Title: DIP2 U3 small nucleolar RNA-associated protein 12, Saccharomyces cerevisiae

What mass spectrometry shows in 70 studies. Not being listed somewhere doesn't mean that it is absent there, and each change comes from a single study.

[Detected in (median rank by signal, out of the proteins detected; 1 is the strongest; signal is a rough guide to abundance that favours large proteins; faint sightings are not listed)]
  cultured cells; no. 1300 of 3500 (56 studies, middle half 860 to 2000)
  colonies; no. 1200 of 2500 (1 study)

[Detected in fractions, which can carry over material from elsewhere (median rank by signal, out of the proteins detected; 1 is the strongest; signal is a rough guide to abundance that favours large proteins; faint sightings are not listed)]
  cultured cells, chromatin; no. 62 of 4300 (2 studies, 60 to 63)
  cultured cells, nucleus; no. 210 of 3400 (1 study)
  cultured cells, pellet fraction (high molecular weight complexes); no. 110 of 830 (1 study)
  cultured cells, crude membranes; no. 260 of 3500 (1 study)
  cultured cells, 24,000 g pellet; no. 450 of 3400 (1 study)
  cultured cells, 78,000 g pellet; no. 440 of 2800 (1 study)
  cultured cells, ribosomes; no. 370 of 1900 (1 study)
  cultured cells, 12,000 g pellet; no. 650 of 3600 (1 study)
  cultured cells, soluble fraction; no. 560 of 2700 (1 study)
  cultured cells, insoluble fraction; no. 650 of 3000 (2 studies, 360 to 950)
  cultured cells, mitochondria; no. 680 of 3000 (1 study)
  cultured cells, carbonate-washed membranes; no. 700 of 2900 (1 study)
  cultured cells, 6,000 g pellet; no. 1000 of 4000 (1 study)

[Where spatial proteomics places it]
  nucleus; yeast cells

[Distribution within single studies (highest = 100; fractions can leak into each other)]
  fractions of cultured cells: crude membranes 100, ER membranes, Rtn1 immunoisolation 69, whole 53, carbonate-washed membranes 45
  fractions of cultured cells: 24,000 g pellet 100, 78,000 g pellet 83, 12,000 g pellet 72, 6,000 g pellet 52, down to cytosol 13

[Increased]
  two-compartment scale-down system with glucose gradients vs single well-mixed chemostat [glucose-limited chemostat cultures of Saccharomyces cerevisiae CEN.PK113-7D]: 1.6x (n=18)
  2 h recovery vs YPE growth, wild type [Saccharomyces cerevisiae cells]: 2x (n=3)
  37 °C vs 23 °C in wild type [mitochondria isolated from Saccharomyces cerevisiae YPH499 cells]: 2.4x (n=4)

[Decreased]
  tunicamycin (4 h) vs untreated [wild-type Saccharomyces cerevisiae cells grown in SCD medium]: 1.6x (n=4)
  tunicamycin (4 h) vs untreated, in rpn4 deletion cells [wild-type Saccharomyces cerevisiae cells grown in SCD medium]: 1.6x (n=4)
  nitrogen limitation (C/N 30) vs carbon limitation [Saccharomyces cerevisiae chemostat cultures at dilution rate 0.2 per hour]: 1.4x (n=2)
  nitrogen limitation (C/N 50) vs carbon limitation [Saccharomyces cerevisiae chemostat cultures at dilution rate 0.2 per hour]: 1.7x (n=2)
  Zeocin vs untreated, in wild-type cells [chromatin fraction of alpha-factor G1-arrested Saccharomyces cerevisiae cells]: 3.1x (n=3)
  42 °C for 60 min vs 25 °C, wild type [Saccharomyces cerevisiae cells]: 2.2x (n=3)
  42 °C for 60 min vs 25 °C, Hsf1-depleted Msn2/4-deleted cells [Saccharomyces cerevisiae cells]: 1.9x (n=3)
  Hsf1 depletion with Msn2/Msn4 deletion vs wild type, at 42 °C for 60 min [Saccharomyces cerevisiae cells]: 2x (n=3)
  2 ug/ml tunicamycin (3 h) vs untreated [whole-cell homogenate of Saccharomyces cerevisiae (strain SSY122) cells grown in SCD medium]: 1.5x (n=3)

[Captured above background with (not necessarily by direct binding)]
  eGFP-Atg8 pull-down (wild-type Ede1) vs untagged control [anti-GFP pull-downs from rapamycin-treated Saccharomyces cerevisiae cells]: 16x (n=4)
  eGFP-Atg8 pull-down (Ede1 AIM mutant) vs untagged control [anti-GFP pull-downs from rapamycin-treated Saccharomyces cerevisiae cells]: 24x (n=4)
  Dhh1-TAP pull-down vs total extract [TAP-tag purifications from Saccharomyces cerevisiae cells vs total protein extract of Saccharomyces cerevisiae cells]: quantified only in Dhh1 pull-down (n=3)
  eIF2A-TAP pull-down vs total lysate input [Saccharomyces cerevisiae eIF2A-TAP strain with catalytic-dead Xrn1 (D206A), grown in YPGlu medium]: 7.1x (n=6)
  GFP-Mrp17 pull-down vs GFP alone [anti-GFP pull-downs from Saccharomyces cerevisiae cells expressing GFP, induced with galactose for 5 h]: 7.6x (n=4)
  Pwp2-GFP pull-down vs GFP alone, both with empty vector [GFP-Trap pull-downs from baker's yeast cells]: quantified only in Pwp2 ev (n=4)
  Pwp2-GFP pull-down vs GFP alone, both with b2-DHFR clogger induced [GFP-Trap pull-downs from baker's yeast cells]: quantified only in Pwp2 clogger (n=4)
  Utp18-GFP pull-down vs GFP alone, both with empty vector [GFP-Trap pull-downs from baker's yeast cells]: quantified only in Utp18 ev (n=4)
  Utp18-GFP pull-down vs GFP alone, both with b2-DHFR clogger induced [GFP-Trap pull-downs from baker's yeast cells]: quantified only in Utp18 clogger (n=4)

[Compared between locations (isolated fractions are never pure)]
  pellet vs supernatant fraction, unstressed [high-speed sedimentation fractions of cross-linked lysate of Saccharomyces cerevisiae cells expressing Myc-tagged Tpk3]: 8.4x higher (n=3)
  Rtn1-isolated ER membranes vs whole cell lysate [Saccharomyces cerevisiae cells expressing Rtn1 bait grown in SCD complete medium]: 1.9x lower (n=3)